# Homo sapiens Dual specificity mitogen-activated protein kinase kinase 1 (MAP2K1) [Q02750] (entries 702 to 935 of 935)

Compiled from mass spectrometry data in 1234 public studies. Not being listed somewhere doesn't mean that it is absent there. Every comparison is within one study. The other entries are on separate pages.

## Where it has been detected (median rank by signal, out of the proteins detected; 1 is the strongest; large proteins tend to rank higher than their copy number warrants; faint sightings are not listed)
- HMC3 cells; #3600 of 8100 (2 studies, 3300 to 3900)
- MFM223 and MDA-MB-231 cells; #3400 of 6900 (1 study)
- endometrium; #2500 of 4000 (1 study)
- skeletal muscle myotubes; #2400 of 3600 (1 study)
- JHOC-5 cells; #3400 of 6900 (2 studies, 3400 to 3500)
- colorectal adenoma; #3300 of 6300 (2 studies, 3200 to 3400)
- T-ALL cells; #3600 of 7500 (1 study)
- BEAS-2B cells; #3000 of 5100 (2 studies, 1200 to 4900)
- peripheral blood leukocytes; #2700 of 4100 (1 study)
- Ewing sarcoma xenograft tumors (Homo sapiens with Mus musculus); #3200 of 5600 (1 study)
- mesangial cells; #3600 of 6800 (1 study)
- IGROV1 cells; #3200 of 5200 (1 study)
- OV81.2 cells; #3800 of 7200 (1 study)
- OVSAHO cells; #3200 of 5000 (1 study)
- KURAMOCHI cells; #3300 of 5100 (1 study)
- hESC-derived organoids; #3900 of 7200 (1 study)
- NIH:OVCAR-3 cells; #3300 of 4900 (1 study)
- synovial membrane; #3900 of 7000 (1 study)
- patient-derived tumoroids; #3800 of 6600 (1 study)
- Hs 578T cells; #3600 of 5600 (2 studies, 3200 to 4000)
- KYSE-270 cells; #4800 of 8300 (1 study)
- hippocampal graft (Homo sapiens with Mus musculus); #5300 of 7600 (1 study)

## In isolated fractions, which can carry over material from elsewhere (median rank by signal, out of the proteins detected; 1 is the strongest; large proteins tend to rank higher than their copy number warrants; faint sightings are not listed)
- MEG-01 cells, secretome; #29 of 2300 (1 study)
- 3D bone model, culture medium; #79 of 2300 (1 study)
- C91/PL cells, virions (Homo sapiens with Human T-lymphotropic virus 1); #77 of 2100 (1 study)
- amniotic mesenchymal stem cells, culture medium; #91 of 970 (1 study)
- middle frontal gyrus, membranes; #170 of 1700 (1 study)
- KE-37 cells, centrosomes; #300 of 3000 (1 study)
- HS-5 cells, culture medium; #250 of 1900 (1 study)
- cerebral cortex, insoluble fraction; #210 of 1200 (1 study)
- frontal cortex, sarkosyl-insoluble fraction; #280 of 2100 (1 study)
- angular gyrus, Sarkosyl-soluble fraction; #390 of 4000 (1 study)
- LNCaP cells, extracellular vesicles; #440 of 3800 (1 study)
- cerebral cortex, synaptoneurosomes; #530 of 5400 (1 study)
- bronchial epithelial cells, mucus; #480 of 4000 (1 study)
- BxPC-3 cells, culture medium; #400 of 2600 (1 study)
- HEK293 cells, soluble fraction; #520 of 4200 (1 study)
- RKO cells, culture medium; #390 of 2200 (1 study)
- ARPE-19 cells, extracellular vesicles; #360 of 1700 (1 study)
- HIPEC cells, extracellular vesicles; #420 of 2200 (1 study)
- HIPEC cells, extracellular vesicles (Homo sapiens with Human betaherpesvirus 5); #420 of 2300 (1 study)
- nasal epithelial cells, mucus; #560 of 4000 (1 study)
- white matter, extracellular vesicles; #560 of 3500 (1 study)
- PC-3 cells, extracellular vesicles; #590 of 3600 (1 study)
- vascular smooth muscle cells, extracellular vesicles; #640 of 3900 (1 study)
- neutrophils, cytosol; #410 of 1500 (1 study)
- frontal cortex, aggregate-depleted supernatant; #410 of 1500 (1 study)
- MDS-L cells, nucleus; #520 of 2400 (1 study)
- HEK293T cells, extracellular vesicles; #720 of 4200 (1 study)
- IMR-90 cells, soluble fraction; #960 of 7100 (1 study)
- platelets, secretome; #500 of 1900 (1 study)
- brain, sarkosyl-insoluble fraction; #580 of 2500 (1 study)
- MDA-MB-231 cells, nucleus; #800 of 4600 (1 study)
- fibroblasts, cytosol (Homo sapiens with Murine respirovirus); #960 of 5900 (1 study)
- 16HBE14o- cells, microvesicles; #770 of 3800 (1 study)
- spinal cord, synaptoneurosomes; #960 of 5500 (1 study)
- fibroblasts, cytosol; #1000 of 6100 (1 study)
- hippocampus, lysis buffer extract; #860 of 4300 (1 study)
- appendix, lysosome-enriched fraction; #630 of 2100 (1 study)
- brain microvascular endothelial cells, extracellular vesicles; #800 of 2900 (1 study)
- HEK293F cells, cytosol; #800 of 2900 (1 study)
- MM.1S cells, cell surface; #810 of 2900 (1 study)
- rhabdomyosarcoma cells, membranes; #1000 of 4500 (1 study)
- K562 cells, NP-40-soluble fraction; #1200 of 5400 (1 study)
- AMO-1 cells, cell surface; #920 of 3300 (2 studies, 900 to 940)
- K562 cells, lysosomal insoluble fraction; #960 of 3600 (1 study)
- foreskin fibroblasts, cytoplasm; #1300 of 5900 (1 study)
- MDA-MB-231 cells, cytosol; #1100 of 4200 (1 study)
- brain white matter, myelin; #1100 of 4600 (1 study)
- neuroblastoma xenograft, plasma membrane; #1100 of 4400 (1 study)
- cerebral cortex, microvessels; #1300 of 6100 (1 study)
- angular gyrus, sarkosyl-insoluble fraction; #1500 of 7500 (1 study)
- HEK293 cells, cytosol; #1000 of 3500 (1 study)
- HEK293F cells, cytoplasm; #1400 of 5700 (1 study)
- Huh7 cells, cytoplasm; #1400 of 5700 (1 study)

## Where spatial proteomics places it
- cytosol; U2OS cells, HFFF2 cells, HEK293 cells, SGBS adipocytes, SGBS preadipocytes, iPSC-CMs, A549 cells
- dense cytosol; MRC-5 cells, fibroblasts

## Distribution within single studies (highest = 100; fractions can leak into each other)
- HCC1954 cells 100, HCC1937 cells 94, HCC70 cells 82, MCF7 cells 61, down to SK-BR-3 cells 46
- BT-20 cells 100, HCC1419 cells 53, HCC1143 cells 52, SUM149PT cells 50, down to HCC38 cells 44
- HCC1937 cells 100, MDA-MB-453 cells 55, MDA-MB-468 cells 54, MDA-MB-231 cells 51, down to SUM185PE cells 37
- HT-29 cells 100, RKO cells 66, induced pluripotent stem cells 54
- foreskin fibroblasts 100, embryoid bodies 66, embryonic stem cells 57
- ECRF24 cells 100, Caki-2 cells 58, ACHN cells 54, A-498 cells 54, down to Caki-1 cells 43
- KOPN-8 cells cell surface 100, BEL-1 cells cell surface 64, BV-173 cells cell surface 27, REH cells cell surface 23, down to RS4;11 cells cell surface 16
- SD-1 cells 100, SET-2 cells 98, UT-7 cells 92, KG-1 cells 75, down to THP-1 cells 34
- TALL-104 cells 100, CCRF-SB cells 61, DND-41 cells 60, COG-LL-356h cells 60, down to NALM-6 cells 31
- TT cells 100, COR-L24 cells 92, SU.86.86 cells 79, KYSE-270 cells 20
- HFE cells 100, MKN cells 84, NUGC cells 46
- adipocytes 100, white adipose tissue 50, stromal vascular fraction 36
- Huh7 cells 100, SNU-182 cells 96, PLC/PRF/5 cells 92, HuH-1 cells 90, down to HLE cells 38
- Panc 10.05 cells 100, SW1990 cells 51, MIA PaCa-2 cells 36, HPAC cells 34, down to AsPC-1 cells 13
- Huh7 cells 100, SNU-182 cells 95, PLC/PRF/5 cells 92, HuH-1 cells 90, down to HLE cells 38
- PANC-1 cells 100, PANC-1 and stellate cell co-culture 83
- PANC-1 and stellate cell co-culture 100, PANC-1 cells 94, pancreatic stellate cells 23
- CaOV3 cells 100, ES-2 cells 64, A2780 cells 63, SK-OV-3 cells 63, down to JHOC-5 cells 40
- fractions of neural stem cells: whole 100, cytosol 88, nucleus 36
- MDA-MB-231 cells 100, MCF10A cells 99, BT-549 cells 34

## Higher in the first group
- PeS-9 (4 µM, 48 h) vs DMSO vehicle — human 22Rv1 prostate cancer cells — quantified only in PeS-9 48 h (n=3)
- 2-cell embryo vs germinal vesicle oocyte — human oocytes and preimplantation embryos from clinically discarded material — 16-fold (n=2)
- 24 h after induction vs uninduced, both DMSO vehicle — chromatin fraction of human BLaER1 cells — 1.7-fold (n=3)
- 3D culture vs 2D culture — human C3A hepatocellular carcinoma cells — 2.1-fold (n=3)
- SARS-CoV-2 infection (24 h) vs mock — human Calu-3 cells — 1.9-fold (n=3)
- 48 h after BCR stimulation vs before stimulation — primary chronic lymphocytic leukemia B cells from peripheral blood of patients, cultured ex vivo — 2-fold (n=6)
- 96 h after BCR stimulation vs before stimulation — primary chronic lymphocytic leukemia B cells from peripheral blood of patients, cultured ex vivo — 1.8-fold (n=6)
- conversion into adipocyte-like cells vs non-converted fibroblasts — normal human dermal fibroblasts cultured in vitro — 1.5-fold (n=6)
- 5 µM FRB44 vs untreated — patient-derived GNS166 glioma stem cells cultured as adherent neural stem cell cultures — 1.9-fold (n=4)
- 5 µM FRB56 vs untreated — patient-derived GNS166 glioma stem cells cultured as adherent neural stem cell cultures — 1.7-fold (n=4)
- hydrocortisone (2.75 µM, 48 h) vs vehicle — human H1944 lung adenocarcinoma cells grown after hormone deprivation — 1.8-fold (n=3)
- gefitinib-resistant HCC827/GR vs parental HCC827 — human HCC827 lung adenocarcinoma cells — 1.6-fold (n=3)
- BRG1 knockout after 8 months vs early time point — human HCT116 colorectal cancer cells — 1.3-fold (n=2)
- CB093 (24 h) vs DMSO — human HCT-116 colon cancer cells — 1.6-fold (n=4)
- MG132 vs DMSO in complete medium — human HEK293T cells — 1.5-fold (n=4)
- HNF4A DNA-binding domain deletion vs wild type, at day 16 — immature hepatocytes (day 16 of differentiation) derived from human embryonic stem cells — 1.9-fold (n=4)
- miR-940 overexpression vs control pre-miR transfection — human HT-1080 fibrosarcoma cells — 1.6-fold (n=4)
- elesclomol with CuCl2 vs vehicle (DMSO) — human HT-1080 fibrosarcoma cells — 1.4-fold (n=3)
- chronic BRAF-inhibitor resistant vs parental, both DMSO-treated — human K029A melanoma cells — 1.6-fold (n=3)
- ATP6V1E1 knockdown vs non-targeting control — lysosomes isolated by Lyso-IP from human K562 CRISPRi cells (total lysosomal extract) — 1.4-fold (n=3)
- day 34 vs day 22 of differentiation — kidney organoids differentiated from human induced pluripotent stem cells — 2.7-fold (n=3)
- long-term estrogen-deprived (LTED) vs parental, both serum-starved and unstimulated — human MCF7 breast cancer cells — 1.6-fold (n=3)
- tamoxifen-resistant (TAMR) vs parental, both serum-starved and unstimulated — human MCF7 breast cancer cells — 1.8-fold (n=3)
- long-term estrogen-deprived (LTED) cells in their own estrogen-free medium vs parental cells in normal medium — human MCF7 breast cancer cells — 1.5-fold (n=3)
- long-term estrogen deprivation vs parental regular medium — human MCF7 breast cancer cells — 1.6-fold (n=3)
- Melbourne Medium vs conventional DMEM, both in 2D culture — human MDA-MB-231 breast cancer cells — 1.9-fold (n=4)
- PMA (96 h) vs untreated — human MO3.13 oligodendroglial cell line — 2-fold (n=3)
- PMA vs untreated — human MO3.13 oligodendroglial cell line — 1.9-fold (n=3)
- palbociclib alone (enlarged) vs palbociclib plus Torin1 for 6 days — human RPE1 cells arrested in G1 with palbociclib — 1.3-fold (n=3)
- 2 days after wounding vs 1 day after wounding — full-thickness skin biopsies from leg wounds of healthy older adults — 1.4-fold (n=14)
- periprosthetic joint infection vs non-infectious arthroplasty failure — sonicate fluid from arthroplasty components removed at revision surgery from people — 2-fold (n=24)
- hypoxia vs normoxia, both at pH 7.4 — human SW1222 colorectal cancer cells — 1.9-fold (n=3)
- hypoxia vs normoxia, both at pH 6.4 — human SW1222 colorectal cancer cells — 1.7-fold (n=3)
- LPS (100 ng/ml, 24 h) vs untreated — human THP-1 monocytic cells — 3.4-fold (n=3)
- type B3 thymoma vs type A thymoma — human thymus tissue — 3.1-fold (n=5)
- temozolomide for 6 days vs untreated — human U251 glioblastoma cells under continuous temozolomide treatment — 1.5-fold (n=5)
- U266 EVs vs MM.1s EVs — extracellular vesicles from human U266 multiple myeloma cells vs extracellular vesicles from human MM.1s multiple myeloma cells — 3.9-fold (n=3)

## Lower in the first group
- osteogenic induction for 14 days vs growth medium (day 0), control shRNA cells — human ASC/TERT1 adipose-derived mesenchymal stem cells carrying a control shRNA vector — 1.5-fold (n=3)
- EBV infection (2 days) vs uninfected — primary B cells isolated from human peripheral blood and cultured — 1.5-fold (n=3)
- EBV infection (4 days) vs uninfected — primary B cells isolated from human peripheral blood and cultured — 1.3-fold (n=3)
- BT-549 triple-negative breast cancer cells vs non-tumorigenic MCF-10A cells — human BT-549 breast cancer cells vs human MCF-10A breast epithelial cells — 2.8-fold (n=9)
- development group (neonates and infants) vs children and adults — brain microvessels isolated from post-mortem human cortex — 3.1-fold (n=10)
- STM METTL3 inhibitor vs DMSO — cultured human cells — 1.4-fold (n=4)
- 14 days of differentiation (PBS) vs undifferentiated — human neural stem cells differentiated in culture for 14 days vs human neural stem cells in culture — 2.1-fold (n=3)
- 30 days of differentiation vs undifferentiated stem cells — human neocortex-derived neuroepithelial stem cell cultures — 2.9-fold (n=3)
- 60 days of differentiation vs undifferentiated stem cells — human neocortex-derived neuroepithelial stem cell cultures — 3.5-fold (n=3)
- 90 days of differentiation vs undifferentiated stem cells — human neocortex-derived neuroepithelial stem cell cultures — 2.5-fold (n=3)
- 120 days of differentiation vs undifferentiated stem cells — human neocortex-derived neuroepithelial stem cell cultures — 1.8-fold (n=2)
- cerebral amyloid angiopathy vs non-demented controls (Braak 0-3) — frontal cortex tissue homogenates from human donors — 2.6-fold (n=5)
- MRPS27 knockout vs wild type — human HEK293 cells — 1.6-fold (n=4)
- miR-34a vs negative control siRNA — human HEK293T cells — 1.4-fold (n=5)
- abasic-modified miR-34a vs negative control siRNA — human HEK293T cells — 1.4-fold (n=5)
- day 12 of hepatogenic differentiation vs day 0 undifferentiated — human induced pluripotent stem cells undergoing hepatogenic differentiation — 1.7-fold (n=4)
- PHLDA1 silencing vs control shRNA — human IMR-32 neuroblastoma cells stably transduced with shRNA lentivirus — 1.7-fold (n=5)
- day 2 vs day 0 of neuronal differentiation — H9 human embryonic stem cells differentiating into induced neurons by NGN2 induction — 1.4-fold (n=2)
- day 4 vs day 0 of neuronal differentiation — H9 human embryonic stem cells differentiating into induced neurons by NGN2 induction — 1.9-fold (n=2)
- day 6 vs day 0 of neuronal differentiation — H9 human embryonic stem cells differentiating into induced neurons by NGN2 induction — 2.1-fold (n=2)
- day 8 vs day 0 of neuronal differentiation — H9 human embryonic stem cells differentiating into induced neurons by NGN2 induction — 2.5-fold (n=2); this study has 2 more such comparisons
- iPSC 201B7 vs parental dermal fibroblasts — human induced pluripotent stem cells 201B7 vs human dermal fibroblasts HDF1388 in culture — 6.2-fold (n=3)
- aneurysm tissue without thrombus vs control aorta — infrarenal abdominal aorta tissue from human adults — 4.1-fold (n=5)
- day 3 of neuronal differentiation vs undifferentiated iPSCs — human KOLF2.1J iPSCs differentiated into neurons in culture — 1.7-fold (n=5)
- day 7 of neuronal differentiation vs undifferentiated iPSCs — human KOLF2.1J iPSCs differentiated into neurons in culture — 1.7-fold (n=5)
- day 5 vs day 3 of doxycycline-induced NGN3 differentiation — human NGN3-inducible iPSC-derived neurons (NGN3m line) differentiated in culture — 1.8-fold (n=3)
- day 7 of differentiation vs day 0 iPSCs — human Ff-I01 iPSCs differentiated into hepatocyte-like cells in 2D culture — 1.6-fold (n=3)
- day 9 of differentiation vs day 0 iPSCs — human Ff-I01 iPSCs differentiated into hepatocyte-like cells in 2D culture — 2-fold (n=3)
- day 11 of differentiation vs day 0 iPSCs — human Ff-I01 iPSCs differentiated into hepatocyte-like cells in 2D culture — 2.8-fold (n=3)
- day 13 of differentiation vs day 0 iPSCs — human Ff-I01 iPSCs differentiated into hepatocyte-like cells in 2D culture — 3-fold (n=3); this study has 2 more such comparisons
- imatinib-resistant ImR vs parental K562, both drug-free — human K562 chronic myeloid leukemia cells and their imatinib-resistant derivative ImR — 1.4-fold (n=4)
- differentiation day 1 (24 h) vs proliferating myoblasts (day -1) — immortalized human KM155C25 skeletal muscle satellite cells — 1.3-fold (n=3)
- differentiation day 2 (48 h) vs proliferating myoblasts (day -1) — immortalized human KM155C25 skeletal muscle satellite cells — 1.5-fold (n=3)
- differentiation day 3 (72 h) vs proliferating myoblasts (day -1) — immortalized human KM155C25 skeletal muscle satellite cells — 1.5-fold (n=3)
- differentiation day 4 (96 h) vs proliferating myoblasts (day -1) — immortalized human KM155C25 skeletal muscle satellite cells — 1.5-fold (n=3)
- hepatocellular carcinoma tumor vs matched adjacent non-tumor tissue — liver tissue of hepatocellular carcinoma patients — 1.6-fold (n=8)
- M1 macrophages vs monocytes — monocyte-derived myeloid cells from healthy human blood donors vs monocytes from healthy human blood donors — 1.7-fold (n=3)
- LPS (100 ng/ml, 4 h) vs unstimulated — CD14+ monocytes purified from human peripheral blood and cultured 4 h in RPMI with 5% FCS — 3.6-fold (n=5)
- day 59 duct-like organoids vs day 13 pancreatic progenitors — pancreatic cells differentiated in vitro from human embryonic stem cell line HUES8 — 1.4-fold (n=3)
- 5 uM brequinar (24 h) vs DMSO — human PaTu-8902 pancreatic cancer cells — 1.7-fold (n=3)
- 500 nM brequinar (7 days) vs DMSO — human PaTu-8902 pancreatic cancer cells — 1.5-fold (n=3)
- 5 uM brequinar (7 days) vs DMSO — human PaTu-8902 pancreatic cancer cells — 1.3-fold (n=3)
- STAU1 knockdown vs control — human RD embryonal rhabdomyosarcoma cells — 1.6-fold (n=3)
- FB23-2 (8 µM, 24 h) vs DMSO — patient-derived SU-DIPGXIII diffuse midline glioma cells — 2.1-fold (n=3)
- TNF plus cycloheximide (24 h) vs before treatment — culture supernatant of human THP-1 cells — 3.9-fold (n=4)
- RAD23B siRNA vs non-targeting control siRNA, in etoposide-induced senescent cells — human WI-38 fibroblasts made senescent by etoposide treatment — 1.3-fold (n=4)

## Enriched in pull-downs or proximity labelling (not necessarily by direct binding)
- RAF1-TurboID vs GFP-TurboID, both in full medium — streptavidin pull-downs of biotinylated proteins from human cells with doxycycline-inducible TurboID fusions — 4.1-fold (n=3)
- RAF1-TurboID vs GFP-TurboID, both serum starved for 20 h — streptavidin pull-downs of biotinylated proteins from human cells with doxycycline-inducible TurboID fusions — 6.9-fold (n=3)
- RAF1-TurboID vs GFP-TurboID, both amino acid starved for 30 min — streptavidin pull-downs of biotinylated proteins from human cells with doxycycline-inducible TurboID fusions — 3.4-fold (n=3)
- RAF1 K375M-TurboID vs GFP-TurboID, both serum starved for 20 h — streptavidin pull-downs of biotinylated proteins from human cells with doxycycline-inducible TurboID fusions — 2.1-fold (n=3); this study has 3 more such comparisons
- BirA*-FLAG-HDLBP induced (doxycycline) vs uninduced, both with biotin — streptavidin pull-downs of biotinylated proteins from human HEK293 Flp-In T-REx cells carrying BirA*-FLAG-HDLBP — quantified only in HDLBP BioID (n=2)
- hydroxylamine-treated (S-palmitoylated protein enrichment) vs no hydroxylamine control — acyl-biotin exchange streptavidin pull-downs from human HEK293 cells — quantified only in hydroxylamine (n=4)
- MEK1-TurboID vs GFP-TurboID control, both with doxycycline and biotin — streptavidin pull-downs from human HEK293 T-REx cells with doxycycline-inducible V5-TurboID fusions — 1600-fold (n=3)
- anti-TOMM20 antibody vs control IgG — antibody-guided proximity-labeling pull-downs from human HEK293T cells — 6.3-fold (n=3)
- XO44 probe pull-down vs no-probe control — XO44 probe pull-downs from human HEK293T cells — quantified only in Probe only (n=2)
- XO44 probe vs no probe — XO44 kinase-probe pull-downs from human HEK293T cells — quantified only in probe only (n=2)
- WEL028 (1 µM, 48 h) probe pull-down vs DMSO vehicle, FES S700C knock-in — WEL028 probe streptavidin pull-downs from human HL-60 cells differentiated towards macrophages with PMA (16 nM, 48 h) — quantified only in S700C WEL028 (n=3)
- probe XO44 (2 µM, 1 h) vs DMSO — probe-labelled proteins enriched by NeutrAvidin pull-down from human Jurkat cells — 3.4-fold (n=3)
- STAT1-TurboID vs TurboID-GFP, no IFN-α2 — streptavidin pull-downs of biotinylated proteins from human MRC-5/hTERT lung fibroblasts expressing TurboID fusions — 7.1-fold (n=3)
- STAT1-TurboID vs TurboID-GFP, both with IFN-α2 for 20 min — streptavidin pull-downs of biotinylated proteins from human MRC-5/hTERT lung fibroblasts expressing TurboID fusions — 5.8-fold (n=3)
- MFN2 pull-down vs IgG control pull-down, in wild-type cells — anti-MFN2 immunoprecipitations from human MShef11 embryonic stem cells vs anti-IgG control immunoprecipitations from human MShef11 embryonic stem cells — 2-fold (n=3)
- 1 µM XO44 probe vs no probe (DMSO only) — XO44 probe pull-downs from human MV4-11 cells — 25-fold (n=2)
- XO44 probe vs DMSO without probe — streptavidin pull-downs from human RPE1 cells — quantified only in RPE1 XO44 (n=2)

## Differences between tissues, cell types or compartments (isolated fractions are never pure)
- primary adipocytes vs stromal vascular fraction — Homo sapiens — 2.7-fold higher (n=7)
- blood outgrowth endothelial cells vs umbilical vein endothelial cells, both untreated — Homo sapiens — 1.6-fold higher (n=3)
- density fraction 4 (endo-lysosomal-enriched EVs) vs fraction 1 (plasma membrane-enriched EVs) — extracellular vesicles isolated by density gradient from postmortem brain tissue of individuals with Alzheimer's disease — 2-fold higher (n=8)
- immune-enriched vs tumor-enriched cellular neighborhood — archival FFPE triple-negative breast cancer tissue, laser-microdissected cellular neighborhoods — 1.7-fold higher (n=4)
- nucleus vs cytosol, resting cells — Homo sapiens CD4+ T cells — 7.3-fold lower (n=3)
- membrane/organelle fraction vs cytosol, resting cells — Homo sapiens CD4+ T cells — 4.1-fold lower (n=3)
- isolated cerebral vessels vs bulk cortical tissue — cortical brain tissue of healthy adult humans — 10-fold lower (n=4)
- nucleus vs cytoplasm in mock-infected cells — Homo sapiens cultured cells — 5.1-fold lower (n=4)
- foreskin fibroblasts vs H9 embryonic stem cells — Homo sapiens — 1.7-fold higher (n=3)
- foreskin fibroblasts vs HS980 embryonic stem cells — Homo sapiens — 1.4-fold higher (n=3)
- nuclear vs cytoplasmic fraction, mock-infected — Homo sapiens foreskin fibroblasts — 5.5-fold lower (n=3)
- nuclear fraction vs cytoplasmic fraction — Homo sapiens HEK293F cells — quantified only in cytoplasm input (n=4)
- microsomes vs cell lysate — human HEK293T cells expressing cleavable epitope-tagged REEP5 — 1.4-fold lower (n=3)
- microsomes vs cell lysate — human HEK293T cells expressing cleavable epitope-tagged SEC61b — 1.3-fold lower (n=3)
- HLE cells vs PH5CH hepatocytes — Homo sapiens — 1.7-fold lower (n=3)
- HT-29 cells vs iPSCs — Homo sapiens — 1.7-fold higher (n=3)
- neurites vs somata, wild-type ZNF804A — Homo sapiens iPSC-derived cortical neurons — 1.7-fold higher (n=5)
- KURAMOCHI vs CAOV3 cells — Homo sapiens — 2.1-fold lower (n=6)
- MoVes vs small EVs — extracellular vesicles from human MDA-MB-231 breast cancer cells — 1.8-fold lower (n=3)
- nucleus vs whole cell input — human neural stem cells — 2.2-fold lower (n=4)
- nucleus vs cytosol — human neural stem cells — 2.3-fold lower (n=4)
- stroma vs tumor epithelium — Homo sapiens — 1.5-fold higher (n=15)
- PC3 vs 22RV1 cells, both vehicle controls in full medium — Homo sapiens — 1.8-fold higher (n=2)
- skull vs pelvis — Homo sapiens — 1.8-fold higher (n=15)
- small extracellular vesicles vs cell lysate — human SW480 colorectal cancer cells — 2.3-fold higher (n=3)
- large extracellular vesicles vs cell lysate — human SW480 colorectal cancer cells — 2.8-fold higher (n=3)
- small membrane-bound remnants vs cell lysate — human SW480 colorectal cancer cells — 2.7-fold higher (n=3)
- small extracellular vesicles vs cell lysate — human SW620 colorectal cancer cells — 2.8-fold higher (n=3)
- large extracellular vesicles vs cell lysate — human SW620 colorectal cancer cells — 3.4-fold higher (n=3)
- small membrane-bound remnants vs cell lysate — human SW620 colorectal cancer cells — 2.9-fold higher (n=3)
- visceral vs subcutaneous adipose tissue — Homo sapiens — 1.8-fold lower (n=32)

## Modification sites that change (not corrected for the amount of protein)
- K57 acetylation (Q02750): HDAC3 knockout with catalytically inactive HDAC3 vs wild type — human HAP1 cells — 1.3-fold lower (n=3)
- S222 phosphorylation (Q02750): EGF 5 nM (10 min) vs unstimulated in LTED cells — human MCF7 breast cancer cells — 15-fold higher (n=3)
- S222 phosphorylation (Q02750): EGF 5 nM (10 min) vs unstimulated in TAMR cells — human MCF7 breast cancer cells — 41-fold higher (n=3)
- T286 phosphorylation (Q02750): 10% serum (10 min) vs untreated — human cardiac myocytes (HCM) in culture — 4.1-fold lower (n=4)
- T286 phosphorylation (Q02750): 10% serum (10 min) vs untreated — human ML-1 cells — 1.6-fold lower (n=4)
- T7 phosphorylation (Q02750): 10% serum (10 min) vs untreated — human cardiac myocytes (HCM) in culture — 14-fold higher (n=4)